# PEX31 (Peroxisomal membrane protein PEX31), Saccharomyces cerevisiae

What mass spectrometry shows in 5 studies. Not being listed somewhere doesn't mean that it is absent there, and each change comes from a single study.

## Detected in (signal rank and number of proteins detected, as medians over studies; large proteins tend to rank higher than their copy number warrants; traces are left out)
  cultured cells: #2200 of 3900 (2 studies, 1700 to 2700)

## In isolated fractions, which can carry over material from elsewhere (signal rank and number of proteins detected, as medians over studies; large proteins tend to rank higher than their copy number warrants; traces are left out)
  cultured cells, ER membranes, Rtn1 immunoisolation: #460 of 1600 (1 study)

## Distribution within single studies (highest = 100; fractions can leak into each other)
  fractions of cultured cells: ER membranes, Rtn1 immunoisolation 100, carbonate-washed membranes 13, crude membranes 6, whole 1
  fractions of cultured cells: 6,000 g pellet 100, 3,000 g pellet 90, 1,000 g pellet 86, 12,000 g pellet 51, down to 24,000 g pellet 19

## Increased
  Saccharomyces cerevisiae BY4741 cells | 2 h glycerol at 37°C vs glucose, wild type | 1.8-fold (n=4)

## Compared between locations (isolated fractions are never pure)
  Saccharomyces cerevisiae cells expressing Elo3 bait grown in SCD complete medium | Elo3-isolated ER membranes vs whole cell lysate | 56-fold higher (n=3)
  Saccharomyces cerevisiae cells expressing Rtn1 bait grown in SCD complete medium | Rtn1-isolated ER membranes vs whole cell lysate | 52-fold higher (n=3)

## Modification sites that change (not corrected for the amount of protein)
  S14 phosphorylation (P53203): Saccharomyces cerevisiae wild-type cells grown in synthetic dextrose complete medium | nitrogen starvation vs exponential growth, wild type | 4.3-fold higher (n=6)